== DUF38 domain-containing protein (fbxa-72), Caenorhabditis elegans ==

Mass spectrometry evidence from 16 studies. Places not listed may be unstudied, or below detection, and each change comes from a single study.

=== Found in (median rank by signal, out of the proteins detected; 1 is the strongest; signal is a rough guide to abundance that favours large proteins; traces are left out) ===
- adult worm	#440 of 2100 (1 study)
- whole animal	#1200 of 5000 (3 studies, 890 to 1500)
- whole body	#1800 of 5100 (3 studies, 760 to 3400)
- young adult	#2500 of 5200 (2 studies, 1300 to 3600)
- whole organism	#2300 of 4100 (6 studies, 1500 to 2400)

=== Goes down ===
- single whole adult Caenorhabditis elegans worms; adult day 10 vs adult day 1: 3× (n=10)
- single whole adult Caenorhabditis elegans worms; adult day 5 vs adult day 1: 1.6× (n=11)
- single whole adult Caenorhabditis elegans worms; adult day 10 vs adult day 5: 1.9× (n=10)
- whole Caenorhabditis elegans worms; ufd-3 mutant vs wild type: 2.7× (n=3)
- whole 4-day-old adult Caenorhabditis elegans EG1285 unc-47p::GFP GABAergic reporter worms; 200 µg/mL silica nanoparticles vs water mock control: 3.2× (n=6)

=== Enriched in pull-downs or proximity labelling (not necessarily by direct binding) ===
- GFP-Trap pull-downs from Caenorhabditis elegans; GCN-1 pull-down vs N2 control: quantified only in GCN-1 IP (n=3)